## pbs-3 Proteasome subunit beta type-3, Caenorhabditis elegans

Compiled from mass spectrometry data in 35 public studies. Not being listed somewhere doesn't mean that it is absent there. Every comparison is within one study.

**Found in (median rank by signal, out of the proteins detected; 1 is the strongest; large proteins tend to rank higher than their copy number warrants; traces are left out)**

embryo  #280 of 1900 (1 study)
whole body  #530 of 4900 (10 studies, middle half 400 to 800)
dauer larva  #450 of 3100 (1 study)
gravid adult  #490 of 3400 (1 study)
whole animal  #640 of 4700 (4 studies, 460 to 970)
larva  #610 of 3300 (1 study)
young adult  #760 of 4900 (3 studies, 410 to 1900)
L4 larva  #680 of 3800 (2 studies, 550 to 810)
germline  #300 of 720 (1 study)
gonad  #700 of 2500 (1 study)
adult worm  #700 of 2100 (1 study)
whole organism  #1000 of 4100 (6 studies, 320 to 2200)
whole worm  #630 of 1400 (1 study)
intestine  #960 of 2100 (1 study)

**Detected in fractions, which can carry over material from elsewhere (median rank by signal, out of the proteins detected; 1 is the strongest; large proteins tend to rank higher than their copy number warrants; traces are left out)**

whole-animal lysate, soluble fraction  #400 of 4000 (1 study)
whole-animal lysate, insoluble fraction  #480 of 2700 (1 study)
whole animal, insoluble fraction  #600 of 3900 (1 study)
L4 larva, mitochondria  #960 of 5900 (1 study)

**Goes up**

added Sip1 vs no added chaperone, in insoluble fraction of lysate from non-synchronized hsp-17 deletion Caenorhabditis elegans heated at 37 °C: 2.6x (n=4)
cisplatin (300 ug/ml, 6 h) vs untreated, in 1-day-old adult Caenorhabditis elegans wild-type worms: 1.5x (n=4)
cisplatin (300 ug/ml, 6 h) vs untreated, in sek-1 mutants, in 1-day-old adult Caenorhabditis elegans sek-1 mutant worms: 1.3x (n=4)

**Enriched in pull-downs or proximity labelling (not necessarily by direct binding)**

PID-1 immunoprecipitation from wild type vs from pid-1 mutant, in anti-PID-1 immunoprecipitations from nongravid adult Caenorhabditis elegans extracts: 2.2x (n=4)
anti-Lys48-linked polyubiquitin IP vs anti-FLAG control IP, in immunoprecipitates from wild-type Caenorhabditis elegans at day 5 of adulthood: 6.1x (n=3)
TurboID::PRG-1 pull-down vs TurboID::PIE-1 3'UTR control, in TurboID proximity-labelling pull-downs from adult Caenorhabditis elegans: 4.8x (n=3)

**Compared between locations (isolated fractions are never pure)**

gonad vs intestine, single-worm tissue, in Caenorhabditis elegans: 1.7x higher (n=6)
gonad vs intestine, in Caenorhabditis elegans: 2.3x higher (n=3)